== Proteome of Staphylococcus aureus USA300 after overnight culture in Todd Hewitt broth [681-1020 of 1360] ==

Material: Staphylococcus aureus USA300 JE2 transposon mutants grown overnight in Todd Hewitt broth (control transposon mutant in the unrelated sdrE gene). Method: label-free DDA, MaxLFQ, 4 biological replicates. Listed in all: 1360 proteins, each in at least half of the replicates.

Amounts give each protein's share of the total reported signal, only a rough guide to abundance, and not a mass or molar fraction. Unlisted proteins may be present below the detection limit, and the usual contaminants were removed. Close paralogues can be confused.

Rank	Gene	Description	Share (ppm)
681	SAUSA300_2236	Acyl-CoA dehydrogenase	130
682	pbpA	Penicillin-binding protein 1	130
683	pbp3	Penicillin-binding protein 3	130
684	SAUSA300_0874	Cof-type HAD-IIB family hydrolase	130
685	copB	Probable copper-transporting P-type ATPase B	130
686	alr	Alanine racemase	120
687	nupC	Pyrimidine nucleoside transport protein	120
688	SAUSA300_1720	Mannosyl-glycoprotein endo-beta-N-acetylglucosamidase-like domain-containing protein	120
689	SAUSA300_1082	Pyridoxal phosphate homeostasis protein	120
690	secY	Protein translocase subunit SecY	120
691	est	Carboxylesterase	120
692	SAUSA300_1843	D-isomer specific 2-hydroxyacid dehydrogenase family protein	120
693	ribE	Riboflavin synthase, alpha subunit	120
694	murE	UDP-N-acetylmuramoyl-L-alanyl-D-glutamate--L-lysine ligase	120
695	argR	Arginine repressor	120
696	SAUSA300_2163	Uncharacterized hydrolase SAUSA300_2163	120
697	SAUSA300_0923	Serine protease HtrA-like	120
698	SAUSA300_2404	Glutamate synthase domain-containing protein	120
699	SAUSA300_1873	Mur ligase family protein	120
700	asd	Aspartate-semialdehyde dehydrogenase	120
701	dagK	Diacylglycerol kinase	120
702	sepF	Cell division protein SepF	120
703	rseP	Zinc metalloprotease	120
704	SAUSA300_1112	Protein phosphatase 2C domain protein	120
705	SAUSA300_2432	Hydrolase, MutT/nudix family	120
706	SAUSA300_2053	YwpF protein	120
707	menG	Demethylmenaquinone methyltransferase	120
708	rimP	Ribosome maturation factor RimP	120
709	SAUSA300_1174	DUF3388 domain-containing protein	120
710	moaB	Molybdenum cofactor biosynthesis protein B	120
711	SAUSA300_2525	Fructosamine kinase family protein	120
712	SAUSA300_1369	Pyridine nucleotide-disulfide oxidoreductase	120
713	ebh	Extracellular matrix-binding protein ebh	110
714	SAUSA300_0352	ABC transporter, ATP-binding protein	110
715	SAUSA300_1434	PhiSLT ORF104a-like protein, repressor	110
716	SAUSA300_2260	Inositol monophosphatase family protein	110
717	SAUSA300_0550	Glycosyl transferase, group 1 family protein	110
718	aroA	3-phosphoshikimate 1-carboxyvinyltransferase	110
719	SAUSA300_0604	Hydrolase, alpha/beta hydrolase fold family	110
720	moaC	Cyclic pyranopterin monophosphate synthase	110
721	tgt	Queuine tRNA-ribosyltransferase	110
722	SAUSA300_0382	Sodium:dicarboxylate symporter family protein	110
723	SAUSA300_2272	Activator of Hsp90 ATPase homologue 1/2-like C-terminal domain-containing protein	110
724	rpiA	Ribose-5-phosphate isomerase A	110
725	SAUSA300_1975	Uncharacterized leukocidin-like protein 2	110
726	SAUSA300_2083	Acetyltransferase, GNAT family	110
727	fadE	Acyl-CoA synthetase FadE	110
728	SAUSA300_1172	Peptidase, M16 family	110
729	SAUSA300_1673	1-acyl-sn-glycerol-3-phosphate acyltransferases	110
730	SAUSA300_0655	Probable transcriptional regulatory protein SAUSA300_0655	110
731	SAUSA300_0362	Mechanosensitive ion channel family protein	110
732	SAUSA300_2296	Esterase-like protein	110
733	opuCa	Glycine betaine/carnitine/choline ABC transporter ATP-binding protein	110
734	SAUSA300_2332	Heat shock protein	100
735	dabA	Probable inorganic carbon transporter subunit DabA	100
736	SAUSA300_0430	Serine aminopeptidase S33 domain-containing protein	100
737	lyrA	Lysostaphin resistance protein A	100
738	SAUSA300_1786	ABC transporter, ATP-binding protein EcsA	100
739	HMPREF0776_2487	Tetratricopeptide repeat protein	100
740	treP	PTS system, trehalose-specific IIBC component	100
741	gltB	Glutamate synthase, large subunit	100
742	SAUSA300_0905	Putative adenylate cyclase	100
743	lysP	Lysine-specific permease	100
744	SAUSA300_1449	MutT/nudix family protein	100
745	SAUSA300_0702	Urea amidolyase-related protein	100
746	SAUSA300_1180	Uncharacterized protein	100
747	oppC	Oligopeptide ABC transporter, permease protein	100
748	hemG	Protoporphyrinogen oxidase	100
749	azo1	FMN-dependent NADPH-azoreductase	100
750	lexA	LexA repressor	100
751	SAUSA300_1519	GTP cyclohydrolase 1 type 2 homolog	99
752	SAUSA300_2446	RelA/SpoT domain-containing protein	99
753	SAUSA300_0552	Bacillithiol biosynthesis deacetylase BshB2	99
754	prfC	Peptide chain release factor 3	98
755	udk	Uridine kinase	98
756	SAUSA300_2295	Uncharacterized protein	97
757	SAUSA300_2316	Acetyltransferase, GNAT family	96
758	lipM	Octanoyltransferase LipM	96
759	hrcA	Heat-inducible transcription repressor HrcA	96
760	SAUSA300_0462	Uncharacterized protein	96
761	nfrA	NADPH-dependent oxidoreductase	95
762	SAUSA300_1905	Peptidase C45 hydrolase domain-containing protein	95
763	panC	Pantothenate synthetase	95
764	SAUSA300_0274	Uncharacterized protein	94
765	SAUSA300_2394	YdhG-like domain-containing protein	93
766	SAUSA300_1349	Glycosyl transferase, group 1 family protein	93
767	tetR	Intercellular adhesion operon transcription regulator, TetR family	93
768	sle1	N-acetylmuramoyl-L-alanine amidase sle1	92
769	SAUSA300_1170	Transcriptional regulator, GntR family	92
770	opuD	Glycine betaine transporter opuD	92
771	SAUSA300_0821	SUF system FeS assembly protein, NifU family	91
772	SAUSA300_0754	DUF4887 domain-containing protein	91
773	SAUSA300_2215	Glyoxalase-like domain-containing protein	91
774	SAUSA300_1532	Iron transporter	91
775	SAUSA300_1689	UPF0354 protein SAUSA300_1689	91
776	purR	Pur operon repressor	90
777	yidC	Membrane protein insertase YidC	90
778	SAUSA300_0526	Methyltransferase small domain	90
779	acuC	Acetoin utilization protein AcuC	90
780	SAUSA300_0856	Kinase	90
781	SAUSA300_1585	THIF-type NAD/FAD binding fold domain-containing protein	90
782	SAUSA300_1036	RNA methyltransferase, TrmH family	90
783	nagA	N-acetylglucosamine-6-phosphate deacetylase	90
784	SAUSA300_0639	Uncharacterized protein	89
785	purS	Phosphoribosylformylglycinamidine synthase subunit PurS	88
786	ybeY	Endoribonuclease YbeY	87
787	SAUSA300_0706	Putative osmoprotectant ABC transporter, ATP-binding protein	87
788	SAUSA300_0308	ABC transporter, permease protein	87
789	copA	Copper-exporting P-type ATPase	87
790	dinG	3'-5' exonuclease DinG	87
791	SAUSA300_1004	Uncharacterized protein	87
792	purA	Adenylosuccinate synthetase	87
793	hemC	Porphobilinogen deaminase	87
794	SAUSA300_1100	PhnB-like domain-containing protein	86
795	tdk	Thymidine kinase	86
796	SAUSA300_1986	Nitroreductase family protein	85
797	SAUSA300_2267	Hydrolase, haloacid dehalogenase-like family	85
798	SAUSA300_1052	Fibrinogen-binding protein	85
799	SAUSA300_0906	UPF0738 protein SAUSA300_0906	85
800	rsmG	Ribosomal RNA small subunit methyltransferase G	84
801	HMPREF0776_0366	Transcriptional regulator, RpiR family	84
802	SAUSA300_0832	DUF86 domain-containing protein	84
803	HMPREF0776_2171	Uncharacterized protein	83
804	lacB	Galactose-6-phosphate isomerase subunit LacB	83
805	SAUSA300_0621	Iron-dependent repressor	83
806	SAUSA300_1703	Rhodanese-like domain protein	83
807	SAUSA300_2431	Putative helicase	82
808	oppF	Oligopeptide ABC transporter, ATP-binding protein	82
809	SAUSA300_2140	D-ornithine--citrate ligase SfnaD	82
810	SAUSA300_0726	Glycerate kinase family protein	82
811	crtM	4,4'-diapophytoene synthase	81
812	tenA	Aminopyrimidine aminohydrolase	81
813	SAUSA300_0213	Oxidoreductase, Gfo/Idh/MocA family	81
814	pxpA	5-oxoprolinase subunit A	81
815	panE	2-dehydropantoate 2-reductase	81
816	xseA	Exodeoxyribonuclease 7 large subunit	81
817	isdI	Heme oxygenase (staphylobilin-producing) 2	81
818	SAUSA300_0793	DUF1963 domain-containing protein	81
819	HMPREF0776_0537	Uncharacterized protein	80
820	arsR	Transcriptional repressor, ArsR family	79
821	SAUSA300_0208	Putative maltose ABC transporter, ATP-binding protein	79
822	SAUSA300_2580	Isochorismatase family protein	79
823	oppD	Oligopeptide ABC transporter, ATP-binding protein	79
824	mvk	Mevalonate kinase	79
825	SAUSA300_2065	UDP-N-acetylglucosamine 2-epimerase	78
826	SAUSA300_2399	ABC transporter, ATP-binding protein	78
827	murQ	N-acetylmuramic acid 6-phosphate etherase	78
828	SAUSA300_1344	Putative DNA replication protein DnaD	78
829	SAUSA300_1231	Gamma-aminobutyrate permease	78
830	SAUSA300_0749	Gluconeogenesis factor	77
831	ruvA	Holliday junction branch migration complex subunit RuvA	77
832	SAUSA300_1890	Staphopain A	77
833	nagB	Glucosamine-6-phosphate deaminase	77
834	srrB	Sensor protein SrrB	77
835	SAUSA300_1987	Hydrolase, carbon-nitrogen family	76
836	walK	Sensor protein kinase WalK	76
837	rnz	Ribonuclease Z	76
838	SAUSA300_0576	Putative Pyridine nucleotide-disulphide oxidoreductase	76
839	ltaS	Lipoteichoic acid synthase	76
840	SAUSA300_0591	Acetyltransferase, GNAT family	76
841	isaA	Probable transglycosylase IsaA	75
842	trmB	tRNA (guanine-N(7)-)-methyltransferase	75
843	acuA	Acetoin utilization protein AcuA	75
844	cspA	Cold shock protein CspA	75
845	queA	S-adenosylmethionine:tRNA ribosyltransferase-isomerase	75
846	SAUSA300_0042	Schlafen AlbA-2 domain-containing protein	75
847	SAUSA300_0785	Acetyltransferase, GNAT family	75
848	dapB	4-hydroxy-tetrahydrodipicolinate reductase	75
849	SAUSA300_0375	Putative phosphoglycerate mutase family protein	74
850	srtA	Sortase	74
851	pyrF	Orotidine 5'-phosphate decarboxylase	74
852	purF	Amidophosphoribosyltransferase	74
853	SAUSA300_0541	Deoxynucleoside kinase family protein	74
854	SAUSA300_2579	N-acetylmuramoyl-L-alanine amidase domain protein	73
855	SAUSA300_1069	Noncanonical pyrimidine nucleotidase, YjjG family	73
856	SAUSA300_1506	Thiamine-binding protein domain-containing protein	73
857	SAUSA300_1716	FAD-dependent urate hydroxylase HpyO/Asp monooxygenase CreE-like FAD/NAD(P)-binding domain-containing protein	72
858	SAUSA300_1238	UPF0291 protein SAUSA300_1238	72
859	SAUSA300_1584	ATPase, AAA family	72
860	SAUSA300_0913	Putative membrane protein	71
861	dapA	4-hydroxy-tetrahydrodipicolinate synthase	71
862	SAUSA300_2531	Hydrolase, CocE/NonD family	71
863	mutL	DNA mismatch repair protein MutL	71
864	SAUSA300_1658	DNA methylase adenine-specific domain-containing protein	71
865	SAUSA300_2265	Putative amino acid permease	71
866	SAUSA300_1690	Putative thioredoxin	71
867	tagB	Teichoic acid biosynthesis protein B	70
868	SAUSA300_1465	2-oxoisovalerate dehydrogenase, E1 component, beta subunit	70
869	SAUSA300_0592	Uncharacterized protein	70
870	SAUSA300_0468	Hydrolase, TatD family	70
871	SAUSA300_0391	Endoribonuclease MazF	70
872	HMPREF0776_0964	Putative membrane protein	70
873	SAUSA300_0309	ABC transporter ATP-binding protein	69
874	sarZ	HTH-type transcriptional regulator SarZ	69
875	bglA	6-phospho-beta-glucosidase	69
876	scpB	Segregation and condensation protein B	69
877	SAUSA300_1254	Putative membrane protein	69
878	SAUSA300_0658	Transcriptional regulator, LysR family	69
879	SAUSA300_1859	Uncharacterized protein	68
880	SAUSA300_2590	Flavin reductase like domain-containing protein	68
881	SAUSA300_2288	ABC transporter, ATP-binding protein	68
882	speG	Spermidine N(1)-acetyltransferase	68
883	rlmH	Ribosomal RNA large subunit methyltransferase H	66
884	SAUSA300_0420	Cytosolic protein	66
885	divIB	Cell division protein DivIB	66
886	pyrE	Orotate phosphoribosyltransferase	65
887	SAUSA300_0712	Amino acid/peptide transporter (Peptide:H+ symporter)	65
888	ansA	L-asparaginase	65
889	tmk	Thymidylate kinase	65
890	SAUSA300_0549	Glycosyl transferase, group 1 family protein	64
891	ptpA	Low molecular weight protein-tyrosine-phosphatase PtpA	63
892	SAUSA300_0203	Putative lipoprotein	63
893	sun	16S rRNA (cytosine(967)-C(5))-methyltransferase	63
894	SAUSA300_0803	Transcriptional regulator, Cro/CI family	63
895	dnaE	DNA-directed DNA polymerase	63
896	HMPREF0776_2031	Isochorismate synthase	63
897	SAUSA300_1579	Aminotransferase, class V	63
898	SAUSA300_1303	YozC	63
899	SAUSA300_0574	Phosphomevalonate kinase	62
900	SAUSA300_1520	tRNA (Adenine-N(1))-methyltransferase	62
901	SAUSA300_0748	Nucleotide-binding protein SAUSA300_0748	62
902	SAUSA300_0843	Core domain-containing protein	62
903	ybaK	Cys-tRNA(Pro)/Cys-tRNA(Cys) deacylase	61
904	SAUSA300_0512	PIN domain protein	61
905	argC	Accessory protein regulator protein C	61
906	SAUSA300_1548	ComE operon protein 2	61
907	SAUSA300_0534	Amidohydrolase	60
908	HMPREF0776_1457	Cardiolipin synthase	60
909	SAUSA300_1361	Heptaprenyl pyrophosphate synthase subunit A	60
910	SAUSA300_0981	Class I SAM-dependent rRNA methyltransferase	59
911	SAUSA300_0248	Putative teichoic acid biosynthesis protein F	59
912	SAUSA300_1326	Putative cell wall enzyme EbsB	59
913	SAUSA300_2460	Acetyltransferase family protein	59
914	hemE	Uroporphyrinogen decarboxylase	59
915	rsmA	Ribosomal RNA small subunit methyltransferase A	59
916	phoH	Phosphate starvation-induced protein, PhoH family	59
917	glcB	PTS system glucoside-specific EIICBA component	59
918	guaC	GMP reductase	59
919	tarI	Ribitol-5-phosphate cytidylyltransferase	59
920	mupG	6-phospho-N-acetylmuramidase	58
921	prfB	Peptide chain release factor 2	58
922	SAUSA300_0483	Tetrapyrrole methylase family protein	58
923	mvaD	Diphosphomevalonate decarboxylase	57
924	nuc	Thermonuclease	57
925	SAUSA300_2492	Acetyltransferase family protein	57
926	rbsK	Ribokinase	57
927	vraB	Acetyl-CoA c-acetyltransferase	57
928	aroB	3-dehydroquinate synthase	57
929	nanE	Putative N-acetylmannosamine-6-phosphate 2-epimerase	57
930	glcT	Protein GlcT	57
931	fruB	Tagatose-6-phosphate kinase	56
932	SAUSA300_1848	Nucleoside triphosphate/diphosphate phosphatase	56
933	SAUSA300_0485	Cell-division initiation protein	56
934	trkA	Potassium uptake protein	56
935	SAUSA300_2578	Putative phage infection protein	56
936	SAUSA300_2164	Uncharacterized protein	55
937	SAUSA300_0440	MutT/nudix family protein	55
938	cobB	NAD-dependent protein deacetylase	55
939	purE	N5-carboxyaminoimidazole ribonucleotide mutase	54
940	SAUSA300_1194	Hydrolase, alpha/beta hydrolase fold family	54
941	SAUSA300_1116	Thiamine pyrophosphokinase	54
942	uhpT	Hexose phosphate transport protein	54
943	menD	2-succinyl-5-enolpyruvyl-6-hydroxy-3-cyclohexene-1-carboxylate synthase	54
944	SAUSA300_1057	Uncharacterized protein	54
945	SAUSA300_0847	Thioesterase domain-containing protein	53
946	glpF	Glycerol uptake facilitator	53
947	SAUSA300_1161	Ribosomal protein L7Ae	53
948	mutS	DNA mismatch repair protein MutS	53
949	nth	Endonuclease III	53
950	SAUSA300_0030	Putative glycerophosphoryl diester phosphodiesterase	53
951	SAUSA300_0907	GTP pyrophosphokinase	53
952	SAUSA300_0733	DegV family protein	53
953	serA	D-3-phosphoglycerate dehydrogenase	53
954	uppS	Isoprenyl transferase	52
955	SAUSA300_2398	Putative membrane protein	52
956	tagX	Teichoic acid biosynthesis protein X	52
957	SAUSA300_1183	Pyruvate ferredoxin oxidoreductase, beta subunit	52
958	potA	Spermidine/putrescine import ATP-binding protein PotA	51
959	galM	Aldose 1-epimerase	51
960	vga	ABC transporter, ATP-binding protein	51
961	SAUSA300_1974	Uncharacterized leukocidin-like protein 1	51
962	SAUSA300_0363	Cytosolic protein	51
963	estA	Tributyrin esterase	51
964	HMPREF0776_2797	HTH-type transcriptional regulator rot	50
965	emp	Extracellular matrix protein-binding protein emp	50
966	SAUSA300_1302	Uncharacterized protein SAUSA300_1302	50
967	thiM	Hydroxyethylthiazole kinase	50
968	lctP	L-lactate permease	50
969	SAUSA300_2313	L-lactate permease	50
970	mtlF	PTS system, mannitol specific IIBC component	50
971	tagH	Teichoic acids export ATP-binding protein TagH	50
972	whiA	Probable cell division protein WhiA	49
973	purM	Phosphoribosylformylglycinamidine cyclo-ligase	49
974	SAUSA300_0542	Deoxynucleoside kinase family protein	49
975	SAUSA300_2138	Siderophore biosynthesis protein	49
976	SAUSA300_0579	Uncharacterized protein	49
977	SAUSA300_2554	Sulfite reductase	48
978	apt	Adenine phosphoribosyltransferase	48
979	HMPREF0776_1707	Putative hemolysin	48
980	ribD	Riboflavin biosynthesis protein RibD	48
981	recX	Regulatory protein RecX	48
982	radA	DNA repair protein RadA	48
983	SAUSA300_0081	TIGR04141 family sporadically distributed protein	48
984	dapH	2,3,4,5-tetrahydropyridine-2,6-dicarboxylate N-acetyltransferase	48
985	SAUSA300_1160	Uncharacterized protein	47
986	SAUSA300_2287	Putative membrane protein	47
987	SAUSA300_1291	Uncharacterized hydrolase SAUSA300_1291	47
988	egtUBC	Probable ergothioneine transporter EgtUBC	47
989	SAUSA300_2626	DinB-like domain-containing protein	47
990	SAUSA300_0174	Uncharacterized protein	47
991	SAUSA300_2497	Aminotransferase	47
992	opuCc	Glycine betaine/carnitine/choline ABC transporter	46
993	SAUSA300_1479	Transposon-related protein	46
994	SAUSA300_1580	Bacterial luciferase family protein	46
995	SAUSA300_1342	YpoC-like domain-containing protein	46
996	arlR	Response regulator ArlR	46
997	SAUSA300_0943	Acetyltransferase, GNAT family family	45
998	perR	Peroxide-responsive repressor PerR	45
999	SAUSA300_0251	Putative teichoic acid biosynthesis protein	45
1000	SAUSA300_1560	Uncharacterized protein	45
1001	ald1	Alanine dehydrogenase 1	45
1002	arcC3	Carbamate kinase 3	45
1003	SAUSA300_0657	DUF402 domain-containing protein	45
1004	purK	N5-carboxyaminoimidazole ribonucleotide synthase	44
1005	topB	DNA topoisomerase 3	44
1006	xerD	Tyrosine recombinase XerD	44
1007	SAUSA300_2068	UPF0340 protein SAUSA300_2068	44
1008	SAUSA300_1805	Putative tRNA (cytidine(34)-2-O)-methyltransferase	44
1009	rnc	Ribonuclease 3	44
1010	HMPREF0776_2395	SWIM zinc finger domain protein	44
1011	holB	DNA polymerase III delta subunit	43
1012	hsdS	Type I restriction-modification enzyme, S subunit	43
1013	HMPREF0776_0051	Uncharacterized protein	43
1014	SAUSA300_1780	Serine hydrolase family protein	43
1015	SAUSA300_0107	Na/Pi cotransporter family protein	43
1016	SAUSA300_2527	Uncharacterized protein	43
1017	SAUSA300_2354	Putative lipoprotein	43
1018	spxH	ClpXP adapter protein SpxH	43
1019	SAUSA300_1247	Thioesterase domain-containing protein	43
1020	SAUSA300_1470	Geranyltranstransferase	43